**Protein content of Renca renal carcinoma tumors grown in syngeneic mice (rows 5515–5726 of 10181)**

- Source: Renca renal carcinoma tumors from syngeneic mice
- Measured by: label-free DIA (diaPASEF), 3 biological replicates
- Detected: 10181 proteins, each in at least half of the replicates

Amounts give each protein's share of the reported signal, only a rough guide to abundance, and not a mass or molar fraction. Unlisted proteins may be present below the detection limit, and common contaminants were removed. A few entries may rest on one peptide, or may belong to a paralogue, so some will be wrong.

5515. Trim24 Transcription intermediary factor 1-alpha; 12 ppm
5516. Ctsh Pro-cathepsin H; 12 ppm
5517. Iba57 Iron-sulfur cluster assembly factor IBA57, mitochondrial; 12 ppm
5518. Mcee Methylmalonyl-CoA epimerase, mitochondrial; 11 ppm
5519. Eps8 Epidermal growth factor receptor kinase substrate 8; 11 ppm
5520. Zyg11b Protein zyg-11 homolog B; 11 ppm
5521. Lyst Lysosomal-trafficking regulator; 11 ppm
5522. Mrps12 Small ribosomal subunit protein uS12m; 11 ppm
5523. Golga4 Golgin subfamily A member 4; 11 ppm
5524. Ralbp1 RalA-binding protein 1; 11 ppm
5525. Entpd7 Ectonucleoside triphosphate diphosphohydrolase 7; 11 ppm
5526. Pus10 tRNA pseudouridine synthase Pus10; 11 ppm
5527. Pex12 Peroxisome assembly protein 12; 11 ppm
5528. Cthrc1 Collagen triple helix repeat-containing protein 1; 11 ppm
5529. Ppip5k1 Inositol hexakisphosphate and diphosphoinositol-pentakisphosphate kinase 1; 11 ppm
5530. Tti1 TELO2-interacting protein 1 homolog; 11 ppm
5531. Rfwd3 E3 ubiquitin-protein ligase RFWD3; 11 ppm
5532. Pard6g Partitioning defective 6 homolog gamma; 11 ppm
5533. Igfbp7 Insulin-like growth factor-binding protein 7; 11 ppm
5534. Chst12 Carbohydrate sulfotransferase 12; 11 ppm
5535. Ctdspl CTD small phosphatase-like protein; 11 ppm
5536. Mepce 7SK snRNA methylphosphate capping enzyme; 11 ppm
5537. Rnf170 E3 ubiquitin-protein ligase RNF170; 11 ppm
5538. Sp3 Transcription factor Sp3; 11 ppm
5539. Q3U6N9 UPF0488 protein C8orf33 homolog; 11 ppm
5540. Kdm5a Lysine-specific demethylase 5A; 11 ppm
5541. Plaur Urokinase plasminogen activator surface receptor; 11 ppm
5542. Tmem119 Transmembrane protein 119; 11 ppm
5543. Zfand1 AN1-type zinc finger protein 1; 11 ppm
5544. Slc41a3 Solute carrier family 41 member 3; 11 ppm
5545. Ctse Cathepsin E; 11 ppm
5546. Gtf3c2 General transcription factor 3C polypeptide 2; 11 ppm
5547. Dpp8 Dipeptidyl peptidase 8; 11 ppm
5548. Raet1a Retinoic acid early-inducible protein 1-alpha; 11 ppm
5549. Mtrf1l Peptide chain release factor 1-like, mitochondrial; 11 ppm
5550. Xpo6 Exportin-6; 11 ppm
5551. Zwilch Protein zwilch homolog; 11 ppm
5552. Parp10 Protein mono-ADP-ribosyltransferase PARP10; 11 ppm
5553. Piezo1 Piezo-type mechanosensitive ion channel component 1; 11 ppm
5554. Snap47 Synaptosomal-associated protein 47; 11 ppm
5555. Slc35b3 Adenosine 3'-phospho 5'-phosphosulfate transporter 2; 11 ppm
5556. Garnl3 GTPase-activating Rap/Ran-GAP domain-like protein 3; 11 ppm
5557. Emp2 Epithelial membrane protein 2; 11 ppm
5558. Desi1 Desumoylating isopeptidase 1; 11 ppm
5559. Cxxc1 CXXC-type zinc finger protein 1; 11 ppm
5560. Abhd17b Alpha/beta hydrolase domain-containing protein 17B; 11 ppm
5561. Ppp2r2d Serine/threonine-protein phosphatase 2A 55 kDa regulatory subunit B delta isoform; 11 ppm
5562. Homer3 Homer protein homolog 3; 11 ppm
5563. Igf2bp3 Insulin-like growth factor 2 mRNA-binding protein 3; 11 ppm
5564. Pacs2 Phosphofurin acidic cluster sorting protein 2; 11 ppm
5565. Med24 Mediator of RNA polymerase II transcription subunit 24; 11 ppm
5566. Spn Leukosialin; 11 ppm
5567. Abcc5 ATP-binding cassette sub-family C member 5; 11 ppm
5568. Syne1 Nesprin-1; 11 ppm
5569. Ppcdc Phosphopantothenoylcysteine decarboxylase; 11 ppm
5570. P01671 Ig kappa chain V-III region PC 7175; 11 ppm
5571. Phaf1 Phagosome assembly factor 1; 11 ppm
5572. Nsmce3 Non-structural maintenance of chromosomes element 3 homolog; 11 ppm
5573. Tsen15 tRNA-splicing endonuclease subunit Sen15; 11 ppm
5574. Atp5if1 ATPase inhibitor, mitochondrial; 11 ppm
5575. Ptk7 Inactive tyrosine-protein kinase 7; 11 ppm
5576. Specc1 Cytospin-B; 11 ppm
5577. Vsir V-type immunoglobulin domain-containing suppressor of T-cell activation; 11 ppm
5578. Ddx49 Probable ATP-dependent RNA helicase DDX49; 11 ppm
5579. Synrg Synergin gamma; 11 ppm
5580. Bloc1s3 Biogenesis of lysosome-related organelles complex 1 subunit 3; 11 ppm
5581. Hipk2 Homeodomain-interacting protein kinase 2; 11 ppm
5582. Myh8 Myosin-8; 11 ppm, found in 2 of 3
5583. Arg1 Arginase-1; 11 ppm
5584. Sdad1 Protein SDA1 homolog; 11 ppm
5585. Rabgef1 Rab5 GDP/GTP exchange factor; 11 ppm
5586. Smg1 Serine/threonine-protein kinase SMG1; 11 ppm
5587. Ncor2 Nuclear receptor corepressor 2; 11 ppm
5588. Tor2a Torsin-2A; 11 ppm
5589. Zdhhc17 Palmitoyltransferase ZDHHC17; 11 ppm
5590. Cd84 SLAM family member 5; 11 ppm
5591. Npr1 Atrial natriuretic peptide receptor 1; 11 ppm
5592. Tppp Tubulin polymerization-promoting protein; 11 ppm, found in 2 of 3
5593. Nos1ap Carboxyl-terminal PDZ ligand of neuronal nitric oxide synthase protein; 11 ppm, found in 2 of 3
5594. Pamr1 Inactive serine protease PAMR1; 11 ppm
5595. Utp14b U3 small nucleolar RNA-associated protein 14 homolog B; 11 ppm
5596. Mvb12a Multivesicular body subunit 12A; 11 ppm
5597. Slc25a19 Mitochondrial thiamine pyrophosphate carrier; 11 ppm
5598. Tfcp2 Alpha-globin transcription factor CP2; 11 ppm
5599. Cyp21 Steroid 21-hydroxylase; 11 ppm, found in 2 of 3
5600. Sipa1l2 Signal-induced proliferation-associated 1-like protein 2; 11 ppm
5601. Ccm2 Cerebral cavernous malformations protein 2 homolog; 11 ppm
5602. Hint2 Adenosine 5'-monophosphoramidase HINT2; 11 ppm
5603. E2f4 Transcription factor E2F4; 11 ppm
5604. Fam118a Protein FAM118A; 11 ppm
5605. Rbfa Putative ribosome-binding factor A, mitochondrial; 11 ppm
5606. Kct2 Keratinocyte-associated transmembrane protein 2; 11 ppm
5607. Serpina1d Alpha-1-antitrypsin 1-4; 11 ppm
5608. Tex30 Testis-expressed protein 30; 11 ppm
5609. Lrrc8e Volume-regulated anion channel subunit LRRC8E; 11 ppm
5610. Bcar3 Breast cancer anti-estrogen resistance protein 3 homolog; 11 ppm
5611. Vamp4 Vesicle-associated membrane protein 4; 11 ppm
5612. C2 Complement C2; 11 ppm
5613. Ift25 Intraflagellar transport protein 25 homolog; 11 ppm
5614. Rgs10 Regulator of G-protein signaling 10; 11 ppm
5615. Cd276 CD276 antigen; 11 ppm
5616. Abhd11 sn-1-specific diacylglycerol lipase ABHD11; 11 ppm
5617. Mtrfr Mitochondrial translation release factor in rescue; 11 ppm
5618. Srek1 Splicing regulatory glutamine/lysine-rich protein 1; 11 ppm
5619. Ctns Cystinosin; 11 ppm
5620. Gca Grancalcin; 11 ppm
5621. Dyrk1a Dual specificity tyrosine-phosphorylation-regulated kinase 1A; 11 ppm
5622. Impact Protein IMPACT; 11 ppm
5623. Retreg1 Reticulophagy regulator 1; 11 ppm
5624. CEFIP Cardiac-enriched FHL2-interacting protein; 11 ppm
5625. Tmem256 Transmembrane protein 256; 11 ppm
5626. Slc35b4 Nucleotide sugar transporter SLC35B4; 11 ppm
5627. Col16a1 Collagen alpha-1(XVI) chain; 11 ppm
5628. Saal1 Protein SAAL1; 11 ppm
5629. Plekhg5 Pleckstrin homology domain-containing family G member 5; 11 ppm
5630. Zcchc3 Zinc finger CCHC domain-containing protein 3; 11 ppm, found in 2 of 3
5631. Nrip2 Nuclear receptor-interacting protein 2; 11 ppm
5632. Cars2 Probable cysteine--tRNA ligase, mitochondrial; 11 ppm
5633. Yeats4 YEATS domain-containing protein 4; 11 ppm
5634. Mfsd11 UNC93-like protein MFSD11; 11 ppm
5635. Kif1b Kinesin-like protein KIF1B; 11 ppm
5636. Pdzd8 PDZ domain-containing protein 8; 11 ppm
5637. Pomgnt1 Protein O-linked-mannose beta-1,2-N-acetylglucosaminyltransferase 1; 11 ppm
5638. Nrbf2 Nuclear receptor-binding factor 2; 11 ppm
5639. Manbal Protein MANBAL; 11 ppm
5640. Sec14l1 SEC14-like protein 1; 11 ppm
5641. Tsen34 tRNA-splicing endonuclease subunit Sen34; 11 ppm
5642. Cryl1 Lambda-crystallin homolog; 11 ppm
5643. Syne3 Nesprin-3; 11 ppm
5644. Gnb4 Guanine nucleotide-binding protein subunit beta-4; 11 ppm
5645. H2-T23 H-2 class I histocompatibility antigen, D-37 alpha chain; 11 ppm
5646. Rdh13 Retinol dehydrogenase 13; 11 ppm
5647. Kin DNA/RNA-binding protein KIN17; 11 ppm
5648. Chek2 Serine/threonine-protein kinase Chk2; 11 ppm
5649. Chst14 Carbohydrate sulfotransferase 14; 11 ppm
5650. Slc30a6 Zinc transporter 6; 11 ppm
5651. Pcdh18 Protocadherin 18; 11 ppm
5652. Rftn1 Raftlin; 11 ppm
5653. Bud31 Protein BUD31 homolog; 11 ppm
5654. Dcun1d2 DCN1-like protein 2; 11 ppm
5655. C3ar1 C3a anaphylatoxin chemotactic receptor; 11 ppm
5656. Med27 Mediator of RNA polymerase II transcription subunit 27; 11 ppm
5657. Bod1l Biorientation of chromosomes in cell division protein 1-like 1; 11 ppm
5658. Creld2 Protein disulfide isomerase Creld2; 11 ppm
5659. Selenom Selenoprotein M; 11 ppm
5660. Fam76b Protein FAM76B; 11 ppm
5661. Rrp8 Ribosomal RNA-processing protein 8; 11 ppm
5662. Mier1 Mesoderm induction early response protein 1; 11 ppm
5663. Cdc26 Anaphase-promoting complex subunit CDC26; 11 ppm
5664. Morf4l1 Mortality factor 4-like protein 1; 11 ppm
5665. Dlgap5 Disks large-associated protein 5; 11 ppm
5666. Taf6l TAF6-like RNA polymerase II p300/CBP-associated factor-associated factor 65 kDa subunit 6L; 11 ppm
5667. Adarb1 Double-stranded RNA-specific editase 1; 11 ppm
5668. Tbc1d10b TBC1 domain family member 10B; 11 ppm
5669. Serpina10 Protein Z-dependent protease inhibitor; 11 ppm
5670. Zcchc2 Zinc finger CCHC domain-containing protein 2; 11 ppm
5671. Prxl2a Peroxiredoxin-like 2A; 11 ppm
5672. Phf14 PHD finger protein 14; 11 ppm
5673. Cep85 Centrosomal protein of 85 kDa; 11 ppm
5674. Trappc10 Trafficking protein particle complex subunit 10; 11 ppm
5675. Trappc6a Trafficking protein particle complex subunit 6A; 11 ppm
5676. Adgrf5 Adhesion G protein-coupled receptor F5; 11 ppm
5677. Ptrhd1 Putative peptidyl-tRNA hydrolase PTRHD1; 11 ppm
5678. Cyp4v2 Cytochrome P450 4V2; 11 ppm
5679. Ikbip Inhibitor of nuclear factor kappa-B kinase-interacting protein; 11 ppm
5680. Aktip AKT-interacting protein; 11 ppm
5681. Otud6b Deubiquitinase OTUD6B; 11 ppm
5682. Pde4c 3',5'-cyclic-AMP phosphodiesterase 4C; 11 ppm
5683. Cdh5 Cadherin-5; 11 ppm
5684. Uck2 Uridine-cytidine kinase 2; 11 ppm
5685. Mtr Methionine synthase; 11 ppm
5686. Ttl Tubulin--tyrosine ligase; 11 ppm
5687. Ehmt1 Histone-lysine N-methyltransferase EHMT1; 11 ppm
5688. Clcn5 H(+)/Cl(-) exchange transporter 5; 11 ppm
5689. Map2k7 Dual specificity mitogen-activated protein kinase kinase 7; 11 ppm
5690. Mcts2 Malignant T-cell-amplified sequence 2; 11 ppm
5691. Pglyrp2 N-acetylmuramoyl-L-alanine amidase; 11 ppm
5692. Dhx33 ATP-dependent RNA helicase DHX33; 11 ppm
5693. Epg5 Ectopic P granules protein 5 homolog; 11 ppm
5694. Itpr2 Inositol 1,4,5-trisphosphate-gated calcium channel ITPR2; 11 ppm
5695. Mprip Myosin phosphatase Rho-interacting protein; 11 ppm
5696. Ifi205a Interferon-activable protein 205-A; 11 ppm
5697. Exoc6 Exocyst complex component 6; 11 ppm
5698. Sap130 Histone deacetylase complex subunit SAP130; 11 ppm
5699. Cda Cytidine deaminase; 11 ppm
5700. Tacc3 Transforming acidic coiled-coil-containing protein 3; 11 ppm
5701. Fmnl2 Formin-like protein 2; 11 ppm
5702. Hspbap1 HSPB1-associated protein 1; 11 ppm
5703. Ift27 Intraflagellar transport protein 27 homolog; 11 ppm
5704. Dgcr8 Microprocessor complex subunit DGCR8; 11 ppm
5705. Tsr2 Pre-rRNA-processing protein TSR2 homolog; 11 ppm
5706. F8a1 40-kDa huntingtin-associated protein; 10 ppm
5707. Antkmt Adenine nucleotide translocase lysine N-methyltransferase; 10 ppm
5708. Fbxw11 F-box/WD repeat-containing protein 11; 10 ppm
5709. Vmn1r50 Vomeronasal type-1 receptor 50; 10 ppm
5710. Clec4a C-type lectin domain family 4 member A; 10 ppm
5711. Steap1 STEAP1 protein; 10 ppm
5712. Fanci Fanconi anemia group I protein homolog; 10 ppm
5713. Mib1 E3 ubiquitin-protein ligase MIB1; 10 ppm
5714. Q9D7E4 UPF0449 protein C19orf25 homolog; 10 ppm
5715. Sgpp1 Sphingosine-1-phosphate phosphatase 1; 10 ppm
5716. Hdac3 Histone deacetylase 3; 10 ppm
5717. Dxo Decapping and exoribonuclease protein; 10 ppm
5718. Atf1 Cyclic AMP-dependent transcription factor ATF-1; 10 ppm
5719. Zfp36l1 mRNA decay activator protein ZFP36L1; 10 ppm
5720. Hmgcs2 Hydroxymethylglutaryl-CoA synthase, mitochondrial; 10 ppm
5721. Ercc2 General transcription and DNA repair factor IIH helicase subunit XPD; 10 ppm
5722. Slc25a35 Solute carrier family 25 member 35; 10 ppm
5723. Spast Spastin; 10 ppm
5724. Taf5l TAF5-like RNA polymerase II p300/CBP-associated factor-associated factor 65 kDa subunit 5L; 10 ppm
5725. Nrp1 Neuropilin-1; 10 ppm
5726. Klc3 Kinesin light chain 3; 10 ppm